Title: Drosophila melanogaster Acsx5 RE54693p

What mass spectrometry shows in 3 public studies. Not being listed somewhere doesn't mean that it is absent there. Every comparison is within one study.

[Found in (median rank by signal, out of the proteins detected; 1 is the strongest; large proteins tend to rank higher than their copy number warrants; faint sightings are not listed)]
• midgut: no. 98 of 1900 (2 studies, 22 to 170)

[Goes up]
• P. entomophila infection (6 h) vs uninfected, in dissected guts of adult male Drosophila melanogaster: 2.1× (n=5)
• P. entomophila infection (16 h) vs uninfected, in dissected guts of adult male Drosophila melanogaster: 2.6× (n=5)
• P. entomophila infection (16 h) vs uninfected, in dissected guts of adult female Drosophila melanogaster: 2.5× (n=5)